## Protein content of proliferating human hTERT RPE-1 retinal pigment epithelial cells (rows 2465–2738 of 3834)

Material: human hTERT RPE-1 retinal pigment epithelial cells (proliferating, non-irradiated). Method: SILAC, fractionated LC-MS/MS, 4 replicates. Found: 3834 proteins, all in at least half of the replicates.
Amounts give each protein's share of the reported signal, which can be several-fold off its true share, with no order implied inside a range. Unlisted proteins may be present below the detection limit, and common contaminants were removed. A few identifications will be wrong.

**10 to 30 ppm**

| symbol | protein id | protein name |
| --- | --- | --- |
| AAMP | Q13685 | Angio-associated migratory cell protein |
| ABHD12 | Q8N2K0 | Lysophosphatidylserine lipase ABHD12 |
| ACOT1/ACOT2 | Q86TX2 | Acyl-coenzyme A thioesterase 1 |
| ACOT8 | O14734 | Acyl-coenzyme A thioesterase 8 |
| ACYP1 | P07311 | Acylphosphatase-1 |
| ADI1 | Q9BV57 | Acireductone dioxygenase |
| AGL | P35573 | Glycogen debranching enzyme |
| AQR | O60306 | RNA helicase aquarius |
| ARSB | P15848 | Arylsulfatase B |
| ATG3 | Q9NT62 | Ubiquitin-like-conjugating enzyme ATG3 |
| ATP6AP2 | O75787 | Renin receptor |
| BAG5 | Q9UL15 | BAG family molecular chaperone regulator 5 |
| BCAP29 | Q9UHQ4 | B-cell receptor-associated protein 29 |
| BCAT2 | O15382 | Branched-chain-amino-acid aminotransferase, mitochondrial |
| BIN3 | Q9NQY0 | Bridging integrator 3 |
| BRK1 | Q8WUW1 | Protein BRICK1 |
| CALCOCO2 | Q13137 | Calcium-binding and coiled-coil domain-containing protein 2 |
| CARHSP1 | Q9Y2V2 | Calcium-regulated heat-stable protein 1 |
| CASK | O14936 | Peripheral plasma membrane protein CASK |
| CAV2 | P51636 | Caveolin-2 |
| CBS | P35520 | Cystathionine beta-synthase |
| CCDC93 | Q567U6 | Coiled-coil domain-containing protein 93 |
| CCNDBP1 | O95273 | Cyclin-D1-binding protein 1 |
| CDC27 | P30260 | Cell division cycle protein 27 homolog |
| CDC34 | P49427 | Ubiquitin-conjugating enzyme E2 R1 |
| CDK11A/CDK11B | Q9UQ88 | Cyclin-dependent kinase 11A |
| CDK2 | P24941 | Cyclin-dependent kinase 2 |
| CDK5 | Q00535 | Cyclin-dependent kinase 5 |
| CDKN1A | P38936 | Cyclin-dependent kinase inhibitor 1 |
| CERT1 | Q9Y5P4 | Ceramide transfer protein |
| CHMP6 | Q96FZ7 | Charged multivesicular body protein 6 |
| CHMP7 | Q8WUX9 | Charged multivesicular body protein 7 |
| CIT | O14578 | Citron Rho-interacting kinase |
| CLPB | Q9H078 | Mitochondrial disaggregase |
| CNOT7 | Q9UIV1 | CCR4-NOT transcription complex subunit 7 |
| CNTNAP1 | P78357 | Contactin-associated protein 1 |
| COG3 | Q96JB2 | Conserved oligomeric Golgi complex subunit 3 |
| CPEB4/CPEB2 | Q17RY0 | Cytoplasmic polyadenylation element-binding protein 4 |
| CPT2 | P23786 | Carnitine O-palmitoyltransferase 2, mitochondrial |
| DCTPP1 | Q9H773 | dCTP pyrophosphatase 1 |
| DDR2 | Q16832 | Discoidin domain-containing receptor 2 |
| DDX39A | O00148 | ATP-dependent RNA helicase DDX39A |
| DHPS | P49366 | Deoxyhypusine synthase |
| DIP2B | Q9P265 | Disco-interacting protein 2 homolog B |
| DLGAP5 | Q15398 | Disks large-associated protein 5 |
| DPF2 | Q92785 | Zinc finger protein ubi-d4 |
| EIF4E2 | O60573 | Eukaryotic translation initiation factor 4E type 2 |
| ELMOD2 | Q8IZ81 | ELMO domain-containing protein 2 |
| EOGT | Q5NDL2 | EGF domain-specific O-linked N-acetylglucosamine transferase |
| EPN1 | Q9Y6I3 | Epsin-1 |
| ERI1 | Q8IV48 | 3'-5' exoribonuclease 1 |
| ETFDH | Q16134 | Electron transfer flavoprotein-ubiquinone oxidoreductase, mitochondrial |
| EXOC2 | Q96KP1 | Exocyst complex component 2 |
| EXOC6 | Q8TAG9 | Exocyst complex component 6 |
| EXOSC6 | Q5RKV6 | Exosome complex component MTR3 |
| EXOSC8 | Q96B26 | Exosome complex component RRP43 |
| FADS2 | O95864 | Acyl-CoA 6-desaturase |
| FAM114A2 | Q9NRY5 | Protein FAM114A2 |
| FOCAD | Q5VW36 | Focadhesin |
| FUT8 | Q9BYC5 | Alpha-(1,6)-fucosyltransferase |
| GAS6 | Q14393 | Growth arrest-specific protein 6 |
| GBA2 | Q9HCG7 | Non-lysosomal glucosylceramidase |
| GCC2 | Q8IWJ2 | GRIP and coiled-coil domain-containing protein 2 |
| GGCT | O75223 | Gamma-glutamylcyclotransferase |
| GLYR1 | Q49A26 | Cytokine-like nuclear factor N-PAC |
| GNA13 | Q14344 | Guanine nucleotide-binding protein subunit alpha-13 |
| GOLGA2 | Q08379 | Golgin subfamily A member 2 |
| GPC1 | P35052 | Glypican-1 |
| GSTK1 | Q9Y2Q3 | Glutathione S-transferase kappa 1 |
| GSTM2 | P28161 | Glutathione S-transferase Mu 2 |
| HADH | Q16836 | Hydroxyacyl-coenzyme A dehydrogenase, mitochondrial |
| HLTF | Q14527 | Helicase-like transcription factor |
| HMGCL | P35914 | Hydroxymethylglutaryl-CoA lyase, mitochondrial |
| HSDL1 | Q3SXM5 | Inactive hydroxysteroid dehydrogenase-like protein 1 |
| IFIT5 | Q13325 | Interferon-induced protein with tetratricopeptide repeats 5 |
| IKBKB | O14920 | Inhibitor of nuclear factor kappa-B kinase subunit beta |
| IQGAP3 | Q86VI3 | Ras GTPase-activating-like protein IQGAP3 |
| ITPR2 | Q14571 | Inositol 1,4,5-trisphosphate-gated calcium channel ITPR2 |
| JUN | P05412 | Transcription factor Jun |
| KIAA2013 | Q8IYS2 | Uncharacterized protein KIAA2013 |
| KIF23 | Q02241 | Kinesin-like protein KIF23 |
| LACTB | P83111 | Serine beta-lactamase-like protein LACTB, mitochondrial |
| LEO1 | Q8WVC0 | RNA polymerase-associated protein LEO1 |
| LIG1 | P18858 | DNA ligase 1 |
| LPIN1 | Q14693 | Phosphatidate phosphatase LPIN1 |
| LRRC8A | Q8IWT6 | Volume-regulated anion channel subunit LRRC8A |
| LSM1 | O15116 | U6 snRNA-associated Sm-like protein LSm1 |
| LSM14B | Q9BX40 | Protein LSM14 homolog B |
| LUC7L3 | O95232 | Luc7-like protein 3 |
| LYPLAL1 | Q5VWZ2 | Lysophospholipase-like protein 1 |
| MAP3K20 | Q9NYL2 | Mitogen-activated protein kinase kinase kinase 20 |
| MAPRE3 | Q9UPY8 | Microtubule-associated protein RP/EB family member 3 |
| MCTS1 | Q9ULC4 | Malignant T-cell-amplified sequence 1 |
| ME1 | P48163 | NADP-dependent malic enzyme |
| MFN1 | Q8IWA4 | Mitofusin-1 |
| MGA | Q8IWI9 | MAX gene-associated protein |
| MMUT | P22033 | Methylmalonyl-CoA mutase, mitochondrial |
| MPHOSPH10 | O00566 | U3 small nucleolar ribonucleoprotein protein MPP10 |
| MPHOSPH6 | Q99547 | M-phase phosphoprotein 6 |
| MRE11 | P49959 | Double-strand break repair protein MRE11 |
| MRFAP1 | Q9Y605 | MORF4 family-associated protein 1 |
| MRI1 | Q9BV20 | Methylthioribose-1-phosphate isomerase |
| MRPL14 | Q6P1L8 | Large ribosomal subunit protein uL14m |
| MRPL2 | Q5T653 | Large ribosomal subunit protein uL2m |
| MRPL46 | Q9H2W6 | Large ribosomal subunit protein mL46 |
| MRPS15 | P82914 | Small ribosomal subunit protein uS15m |
| MRPS2 | Q9Y399 | Small ribosomal subunit protein uS2m |
| MRPS31 | Q92665 | Small ribosomal subunit protein mS31 |
| MRPS9 | P82933 | Small ribosomal subunit protein uS9m |
| MXRA7 | P84157 | Matrix-remodeling-associated protein 7 |
| NAA20 | P61599 | N-alpha-acetyltransferase 20 |
| NBAS | A2RRP1 | NBAS subunit of NRZ tethering complex |
| NBN | O60934 | Nibrin |
| NCS1 | P62166 | Neuronal calcium sensor 1 |
| NELFB | Q8WX92 | Negative elongation factor B |
| NEU1 | Q99519 | Sialidase-1 |
| NF1 | P21359 | Neurofibromin |
| NIBAN1 | Q9BZQ8 | Protein Niban 1 |
| NIPSNAP3A | Q9UFN0 | Protein NipSnap homolog 3A |
| NKRF | O15226 | NF-kappa-B-repressing factor |
| NOP53 | Q9NZM5 | Ribosome biogenesis protein NOP53 |
| NRBF2 | Q96F24 | Nuclear receptor-binding factor 2 |
| NRBP1 | Q9UHY1 | Nuclear receptor-binding protein |
| NT5DC1 | Q5TFE4 | 5'-nucleotidase domain-containing protein 1 |
| NT5DC2 | Q9H857 | 5'-nucleotidase domain-containing protein 2 |
| NUP85 | Q9BW27 | Nuclear pore complex protein Nup85 |
| OTUD4 | Q01804 | OTU domain-containing protein 4 |
| PACSIN3 | Q9UKS6 | Protein kinase C and casein kinase substrate in neurons protein 3 |
| PCBD1 | P61457 | Pterin-4-alpha-carbinolamine dehydratase |
| PCID2 | Q5JVF3 | PCI domain-containing protein 2 |
| PCMT1 | P22061 | Protein-L-isoaspartate(D-aspartate) O-methyltransferase |
| PDS5A | Q29RF7 | Sister chromatid cohesion protein PDS5 homolog A |
| PEX11B | O96011 | Peroxisomal membrane protein 11B |
| PEX5 | P50542 | Peroxisomal targeting signal 1 receptor |
| PIEZO1 | Q92508 | Piezo-type mechanosensitive ion channel component 1 |
| POGLUT1 | Q8NBL1 | Protein O-glucosyltransferase 1 |
| POGLUT3 | Q7Z4H8 | Protein O-glucosyltransferase 3 |
| POLR1F | Q3B726 | DNA-directed RNA polymerase I subunit RPA43 |
| POP1 | Q99575 | Ribonucleases P/MRP protein subunit POP1 |
| PPIH | O43447 | Peptidyl-prolyl cis-trans isomerase H |
| PPME1 | Q9Y570 | Protein phosphatase methylesterase 1 |
| PRPSAP2 | O60256 | Phosphoribosyl pyrophosphate synthase-associated protein 2 |
| PRSS23 | O95084 | Serine protease 23 |
| PTCD3 | Q96EY7 | Small ribosomal subunit protein mS39 |
| PTGR1 | Q14914 | Prostaglandin reductase 1 |
| PTP4A2/PTP4A1 | Q12974 | Protein tyrosine phosphatase type IVA 2 |
| PTPN9 | P43378 | Tyrosine-protein phosphatase non-receptor type 9 |
| PUM1 | Q14671 | Pumilio homolog 1 |
| RABEP2 | Q9H5N1 | Rab GTPase-binding effector protein 2 |
| RANBP6 | O60518 | Ran-binding protein 6 |
| RBM22 | Q9NW64 | Pre-mRNA-splicing factor RBM22 |
| RBM3 | P98179 | RNA-binding protein 3 |
| REEP3 | Q6NUK4 | Receptor expression-enhancing protein 3 |
| RETREG2 | Q8NC44 | Reticulophagy regulator 2 |
| RFC5 | P40937 | Replication factor C subunit 5 |
| RIGI | O95786 | Antiviral innate immune response receptor RIG-I |
| RILPL1 | Q5EBL4 | RILP-like protein 1 |
| RMDN1 | Q96DB5 | Regulator of microtubule dynamics protein 1 |
| RPRD1A | Q96P16 | Regulation of nuclear pre-mRNA domain-containing protein 1A |
| RRAS | P10301 | Ras-related protein R-Ras |
| RRP1 | P56182 | Ribosomal RNA processing protein 1 homolog A |
| RSF1 | Q96T23 | Remodeling and spacing factor 1 |
| RTF2 | Q9BY42 | Replication termination factor 2 |
| RUFY2 | Q8WXA3 | RUN and FYVE domain-containing protein 2 |
| S100A11 | P31949 | Protein S100-A11 |
| SACS | Q9NZJ4 | Sacsin |
| SAE1 | Q9UBE0 | SUMO-activating enzyme subunit 1 |
| SCAMP4 | Q969E2 | Secretory carrier-associated membrane protein 4 |
| SEL1L | Q9UBV2 | Protein sel-1 homolog 1 |
| SELENOF | O60613 | Selenoprotein F |
| SEMA7A | O75326 | Semaphorin-7A |
| SEPHS1 | P49903 | Selenide, water dikinase 1 |
| SERPINB6 | P35237 | Serpin B6 |
| SGPL1 | O95470 | Sphingosine-1-phosphate lyase 1 |
| SH2D4A | Q9H788 | SH2 domain-containing protein 4A |
| SIPA1L3 | O60292 | Signal-induced proliferation-associated 1-like protein 3 |
| SKIC8 | Q9GZS3 | Superkiller complex protein 8 |
| SLC25A4 | P12235 | ADP/ATP translocase 1 |
| SLC33A1 | O00400 | Acetyl-coenzyme A transporter 1 |
| SLC35E1 | Q96K37 | Solute carrier family 35 member E1 |
| SMAP1 | Q8IYB5 | Stromal membrane-associated protein 1 |
| SNRPG/SNRPGP15 | P62308 | Small nuclear ribonucleoprotein G |
| SNX17 | Q15036 | Sorting nexin-17 |
| SNX3 | O60493 | Sorting nexin-3 |
| SSH1 | Q8WYL5 | Protein phosphatase Slingshot homolog 1 |
| STK17A | Q9UEE5 | Serine/threonine-protein kinase 17A |
| STRIP1 | Q5VSL9 | Striatin-interacting protein 1 |
| STX7 | O15400 | Syntaxin-7 |
| SUPV3L1 | Q8IYB8 | ATP-dependent RNA helicase SUPV3L1, mitochondrial |
| TAOK1 | Q7L7X3 | Serine/threonine-protein kinase TAO1 |
| TBC1D5 | Q92609 | TBC1 domain family member 5 |
| TBK1 | Q9UHD2 | Serine/threonine-protein kinase TBK1 |
| TGFB2 | P61812 | Transforming growth factor beta-2 proprotein |
| THOC7 | Q6I9Y2 | THO complex subunit 7 |
| TOLLIP | Q9H0E2 | Toll-interacting protein |
| TRAPPC4 | Q9Y296 | Trafficking protein particle complex subunit 4 |
| UBAP2 | Q5T6F2 | Ubiquitin-associated protein 2 |
| UBE2C | O00762 | Ubiquitin-conjugating enzyme E2 C |
| UBE2I | P63279 | SUMO-conjugating enzyme UBC9 |
| UBE4B | O95155 | Ubiquitin conjugation factor E4 B |
| UBLCP1 | Q8WVY7 | Ubiquitin-like domain-containing CTD phosphatase 1 |
| UBXN6 | Q9BZV1 | UBX domain-containing protein 6 |
| UPF2 | Q9HAU5 | Regulator of nonsense transcripts 2 |
| URM1 | Q9BTM9 | Ubiquitin-related modifier 1 |
| USP24 | Q9UPU5 | Ubiquitin carboxyl-terminal hydrolase 24 |
| VPS36 | Q86VN1 | Vacuolar protein-sorting-associated protein 36 |
| VPS53 | Q5VIR6 | Vacuolar protein sorting-associated protein 53 homolog |
| WAPL | Q7Z5K2 | Wings apart-like protein homolog |
| WDHD1 | O75717 | WD repeat and HMG-box DNA-binding protein 1 |
| WDR46 | O15213 | WD repeat-containing protein 46 |
| WDR82 | Q6UXN9 | WD repeat-containing protein 82 |
| WWTR1 | Q9GZV5 | WW domain-containing transcription regulator protein 1 |
| ZNF185 | O15231 | Zinc finger protein 185 |

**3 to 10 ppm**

| gene name | accession | protein |
| --- | --- | --- |
| ANAPC7 | Q9UJX3 | Anaphase-promoting complex subunit 7 |
| ANK3 | Q12955 | Ankyrin-3 |
| APOL2 | Q9BQE5 | Apolipoprotein L2 |
| ARMC6 | Q6NXE6 | Armadillo repeat-containing protein 6 |
| BACC1 | Q8IXM2 | BPTF-associated chromatin complex component 1 |
| CETN2 | P41208 | Centrin-2 |
| COA7 | Q96BR5 | Cytochrome c oxidase assembly factor 7 |
| COG7 | P83436 | Conserved oligomeric Golgi complex subunit 7 |
| CRYZL1 | O95825 | Quinone oxidoreductase-like protein 1 |
| DECR2 | Q9NUI1 | Peroxisomal 2,4-dienoyl-CoA reductase [(3E)-enoyl-CoA-producing] |
| DHX38 | Q92620 | Pre-mRNA-splicing factor ATP-dependent RNA helicase PRP16 |
| DNAJC2 | Q99543 | DnaJ homolog subfamily C member 2 |
| DOK1 | Q99704 | Docking protein 1 |
| EDEM3 | Q9BZQ6 | ER degradation-enhancing alpha-mannosidase-like protein 3 |
| EDF1 | O60869 | Endothelial differentiation-related factor 1 |
| ERCC6 | P0DP91 | Chimeric ERCC6-PGBD3 protein |
| FAM177A1 | Q8N128 | Protein FAM177A1 |
| FSIP2 | Q5CZC0 | Fibrous sheath-interacting protein 2 |
| FTL | P02792 | Ferritin light chain |
| GNL1 | P36915 | Guanine nucleotide-binding protein-like 1 |
| GOPC | Q9HD26 | Golgi-associated PDZ and coiled-coil motif-containing protein |
| GPT2 | Q8TD30 | Alanine aminotransferase 2 |
| HMGB2 | P26583 | High mobility group protein B2 |
| ISCA2 | Q86U28 | Iron-sulfur cluster assembly 2 homolog, mitochondrial |
| JUND | P17535 | Transcription factor JunD |
| KLHL42 | Q9P2K6 | Kelch-like protein 42 |
| MAN1B1 | Q9UKM7 | Endoplasmic reticulum mannosyl-oligosaccharide 1,2-alpha-mannosidase |
| MRM3 | Q9HC36 | rRNA methyltransferase 3, mitochondrial |
| MYO9B | Q13459 | Unconventional myosin-IXb |
| NARS | K7ENF0 |  |
| NCOA5 | Q9HCD5 | Nuclear receptor coactivator 5 |
| NRM | Q8IXM6 | Nurim |
| NTPCR | Q9BSD7 | Cancer-related nucleoside-triphosphatase |
| OCIAD2 | Q56VL3 | OCIA domain-containing protein 2 |
| PDLIM2 | Q96JY6 | PDZ and LIM domain protein 2 |
| PIK3R4 | Q99570 | Phosphoinositide 3-kinase regulatory subunit 4 |
| PLEKHA2 | Q9HB19 | Pleckstrin homology domain-containing family A member 2 |
| POLR2G | P62487 | DNA-directed RNA polymerase II subunit RPB7 |
| PPP2R5E | Q16537 | Serine/threonine-protein phosphatase 2A 56 kDa regulatory subunit epsilon isoform |
| PRPF38A | Q8NAV1 | Pre-mRNA-splicing factor 38A |
| RAB8B | Q92930 | Ras-related protein Rab-8B |
| RBBP9 | O75884 | Serine hydrolase RBBP9 |
| RIPOR1 | Q6ZS17 | Rho family-interacting cell polarization regulator 1 |
| RNMT | O43148 | mRNA cap guanine-N(7) methyltransferase |
| RRP9 | O43818 | U3 small nucleolar RNA-interacting protein 2 |
| SHCBP1 | Q8NEM2 | SHC SH2 domain-binding protein 1 |
| SHOC2 | Q9UQ13 | Leucine-rich repeat protein SHOC-2 |
| SMG1 | Q96Q15 | Serine/threonine-protein kinase SMG1 |
| STEAP3 | Q658P3 | Metalloreductase STEAP3 |
| STK4 | Q13043 | Serine/threonine-protein kinase 4 |
| SUN1 | O94901 | SUN domain-containing protein 1 |
| TCOF1 | Q13428 | Treacle protein |
| TMEM256 | Q8N2U0 | Transmembrane protein 256 |
| TOM1 | O60784 | Target of Myb1 membrane trafficking protein |
| TPRKB | Q9Y3C4 | EKC/KEOPS complex subunit TPRKB |
| UBE2H | P62256 | Ubiquitin-conjugating enzyme E2 H |
| UQCC2 | Q9BRT2 | Ubiquinol-cytochrome c reductase complex assembly factor 2 |
| UTP6 | Q9NYH9 | U3 small nucleolar RNA-associated protein 6 homolog |
| VPS11 | Q9H270 | Vacuolar protein sorting-associated protein 11 homolog |
| WBP2 | Q969T9 | WW domain-binding protein 2 |
| ZDHHC13 | Q8IUH4 | Palmitoyltransferase ZDHHC13 |